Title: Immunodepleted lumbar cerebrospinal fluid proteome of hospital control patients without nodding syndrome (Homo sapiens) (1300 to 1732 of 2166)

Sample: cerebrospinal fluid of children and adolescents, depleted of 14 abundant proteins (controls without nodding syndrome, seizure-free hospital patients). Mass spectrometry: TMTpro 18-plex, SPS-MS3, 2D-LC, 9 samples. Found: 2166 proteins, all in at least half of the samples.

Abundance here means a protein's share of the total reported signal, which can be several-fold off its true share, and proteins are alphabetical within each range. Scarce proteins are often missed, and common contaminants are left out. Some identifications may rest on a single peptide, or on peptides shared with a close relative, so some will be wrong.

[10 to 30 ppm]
- ACP2
- ACVR1
- ADAMTS16
- ADD2
- ADGRE5
- ADH5
- ADIRF
- AHCY
- AK1
- ALAD
- ANK1
- AP1B1
- ARF3
- ARPC5
- ATF6B
- ATP1B2
- ATP5F1B
- ATP6V1E1
- AZU1
- B3GNT7
- B4GALT3
- BACE1
- BPGM
- CA10
- CACYBP
- CAMK2D
- CAMK4
- CAPNS1
- CAPZA1
- CBX3
- CCER2
- CCT5
- CD200
- CD33
- CDH3
- CEACAM1
- CEACAM6
- CETP
- CLMP
- CLUL1
- CMPK1
- CNPY3
- CNR1
- CPA4
- CPAMD8
- CR1
- CREG1
- CRYZ
- CSF2RA
- CSPG5
- CTHRC1
- CYTL1
- DCBLD2
- DDX39B
- DLST
- DNAJA2
- DNAJB11
- DYNLL1
- EEF1B2
- EMILIN3
- ENOPH1
- EPB41
- EPHB3
- EVPL
- EWSR1
- FAM20A
- FAM3B
- FBN2
- FERMT3
- FGFBP2
- FH
- FHL1
- FLRT3
- FRRS1L
- G6PD
- GALM
- GALNT11
- GBP1
- GCSH
- GGT7
- GNAI2
- GYG1
- H1-5
- HAGH
- HAPLN4
- HEPACAM
- HLA-DPB1
- HLA-DRA
- HMGB2
- HNRNPA1L3
- HSD17B4
- IFI16
- IFNAR1
- IGFBPL1
- IGHG2
- IGHG4
- IGHV3-7
- IGKV3-11
- ITGB2
- JCHAIN
- JPT1
- LAMP5
- LNPEP
- LOXL3
- LRRC4
- LRTM2
- LUZP2
- MAMDC2
- MAN1B1
- MANF
- MAP1B
- MAP1LC3B2
- MAPRE1
- MERTK
- MET
- METRN
- MFAP2
- MIF
- MILR1
- MMP3
- MMP8
- MPZL1
- MT2A
- MX1
- NAGK
- NDST1
- NELL1
- NETO1
- NHERF1
- NHLRC3
- NIT2
- NLGN1
- NLGN3
- NUCKS1
- NUDT3
- OLR1
- PBXIP1
- PCDHGA11
- PDCD5
- PDCD6IP
- PDGFA
- PDGFD
- PDGFRA
- PDGFRL
- PECAM1
- PFN2
- PGLYRP1
- PIGR
- PITPNA
- PLS3
- PLXNA1
- PLXNA2
- POFUT2
- PPP5C
- PSMA3
- PSMB3
- PSMB6
- PSMB7
- PTPN6
- PTPRC
- PTPRR
- PYCARD
- PYGL
- RAB10
- RAD23A
- RANBP1
- RBM8A
- RDX
- RNF167
- ROBO4
- ROR1
- RPL18A
- RPL23A
- RPN2
- RPS9
- S100A1
- SAA1
- SARAF
- SCAMP1
- SELENOM
- SELPLG
- SEMA3C
- SERBP1
- SERPINB5
- SFRP1
- SFTPD
- SLC39A12
- SLC6A1
- SLIT1
- SLITRK3
- SNCA
- SNCB
- SND1
- SPINK5
- SPTA1
- SRPX
- SRSF1
- SSB
- ST3GAL6
- ST8SIA3
- STAT1
- STC2
- STMN3
- STRAP
- STX12
- STX7
- TAF6L
- TAGLN3
- TFPI
- TGFB1
- THSD4
- TLN1
- TMEFF2
- TMEM59
- TMPRSS5
- TNFRSF19
- TNFRSF8
- TNFSF12
- TNFSF13B
- TREM2
- TXNDC17
- UBE2V2
- UBQLN1
- UFM1
- UGGT1
- UNC5A
- UQCC4
- VASP
- VAT1
- VDAC1
- VMO1
- VPS26A
- WIF1
- XRCC5
- XRCC6

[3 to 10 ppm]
- ACOX1
- ADAM15
- ADISSP
- ANGPT2
- ANGPTL4
- ANP32A
- ANXA8
- APEH
- APEX1
- ARSG
- ASGR2
- ASRGL1
- ASTN1
- ATP6AP2
- ATP6V1B2
- B4GALNT1
- BRINP1
- BTN3A3
- C1QBP
- CALY
- CAPZA2
- CBLN2
- CCT6A
- CDC42
- CDH20
- CDH23
- CEND1
- CLIC6
- CLTC
- COL16A1
- COPB2
- CORO1C
- CPM
- CRHBP
- CRK
- CRYM
- CSMD2
- CSRP1
- CYB5A
- DCBLD1
- DDAH2
- DEFB1
- DMKN
- DPEP2
- DRAXIN
- DYNC1H1
- EBI3
- EHD1
- ELOB
- EMILIN1
- EPHA6
- EPHB4
- ERO1A
- EXT2
- F3
- FABP7
- FBP1
- FLNB
- FLT4
- FOLH1
- FOLR3
- FREM2
- GALNT4
- GPC4
- GPC6
- GPRIN1
- GRIA2
- GSTM3
- GUSB
- H1-10
- H1-3
- H6PD
- HAL
- HAPLN1
- HCK
- HLA-B
- HMGA1
- HNRNPUL2
- HS6ST1
- IDUA
- IGF1
- IGHA1
- IGHV1-69D
- IGKV1-5
- IGKV3-20
- IGKV3D-15
- IGKV4-1
- IGLV2-11
- IGLV3-10
- IGLV3-19
- IGSF11
- ILF2
- INHBA
- ITGAM
- KLK10
- LAIR1
- LAYN
- LECT2
- LRFN5
- LRIG1
- LRIG2
- LRP2
- LXN
- LY96
- LYPD1
- MAP1A
- MAP2K1
- MAPK1
- MATN3
- ME1
- MIEN1
- MMP17
- MT1E
- MTPN
- MVP
- MYLK
- na
- NAP1L4
- NCF1B
- NIF3L1
- NLGN2
- NME3
- NPPA
- NRG3
- NSFL1C
- OBP2A
- OLA1
- PACSIN1
- PAFAH1B3
- PEA15
- PKDCC
- PKP1
- PLBD2
- PPA1
- PPIF
- PPL
- PPP2CA
- PPP3CA
- PRG2
- PRSS8
- PSMB1
- PSMB4
- PSMC3
- PTX3
- RAB14
- RAB2A
- RAB5C
- RAB6A
- RARRES1
- RBMXL2
- RPL18
- RPL6
- RPS25
- RPS26
- RTBDN
- RTN4
- S100A11
- SCUBE1
- SDK2
- SEMA3F
- SEMA4C
- SEMA6B
- SERPINB10
- SERPINB2
- SERPINB8
- SFPQ
- SHISA4
- SHISA7
- SLC22A17
- SLC24A2
- SLC5A5
- SLC8A1
- SLITRK2
- SLITRK6
- SYT11
- TAF15
- TAFA5
- TARS1
- TDRD6
- TENM1
- TGFBR1
- TMEM130
- TMOD3
- TMPO
- TNFRSF14
- TNFSF8
- TOLLIP
- TPPP3
- TRH
- TRHDE
- TRIL
- TSN
- UBE2I
- UBE2K
- UNC5D
- VPS26B
- VSNL1
- YWHAQ